== Proximity labelling around the CDK inhibitor p21 fused to TurboID in human HEK293T cells ==

p21 (CDKN1A) is a cyclin-dependent kinase inhibitor that halts the cell cycle. Like myelin basic protein, it is natively unfolded, small and rich in basic residues, so it served as a specificity control in a study of myelin basic protein partners. Human HEK293T cells were transfected with p21 fused to a Flag tag and the biotin ligase TurboID. Biotinylated proteins were captured on streptavidin and compared with those from cells expressing Flag-TurboID alone.

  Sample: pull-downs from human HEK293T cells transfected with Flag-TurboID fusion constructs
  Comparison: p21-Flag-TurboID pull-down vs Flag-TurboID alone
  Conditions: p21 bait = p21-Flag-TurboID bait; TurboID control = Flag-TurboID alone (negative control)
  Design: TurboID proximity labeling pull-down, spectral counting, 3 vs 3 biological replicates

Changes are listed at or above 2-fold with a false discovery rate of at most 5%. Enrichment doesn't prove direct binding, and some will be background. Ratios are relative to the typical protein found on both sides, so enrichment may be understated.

Of 1326 proteins tested, 1 was enriched.

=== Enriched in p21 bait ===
Symbol,Protein name,Factor
CDKN1A,Cyclin-dependent kinase inhibitor 1,21×

The p21 bait itself stands out strongly (about 20-fold) above the TurboID-only background. In these cells the fusion protein sits mainly in the nucleus.